# Uncharacterized protein YwpF (ywpF) in Bacillus subtilis

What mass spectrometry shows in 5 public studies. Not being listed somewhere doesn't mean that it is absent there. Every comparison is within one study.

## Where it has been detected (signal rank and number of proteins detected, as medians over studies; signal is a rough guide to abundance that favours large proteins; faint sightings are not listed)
* cultured cells — no. 780 of 1800 (4 studies, 660 to 1100)
* pellicle biofilm — no. 1100 of 2500 (1 study)

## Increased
* 3% ethanol (60 min) vs untreated, in stressosome deletion strain [Bacillus subtilis PY79 cells with clean deletion of rsbRA-rsbS and all other stressosome components]: 1.6x (n=3)

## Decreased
* transition phase vs late exponential phase, ymcA deletion [Bacillus subtilis 168 cells grown in LB]: 1.5x (n=4)
* transition phase vs late exponential phase, (p)ppGpp0 mutant [Bacillus subtilis 168 cells grown in LB]: 1.7x (n=4)
* transition phase vs late exponential phase, (p)ppGpp0 ymcA double mutant [Bacillus subtilis 168 cells grown in LB]: 1.5x (n=4)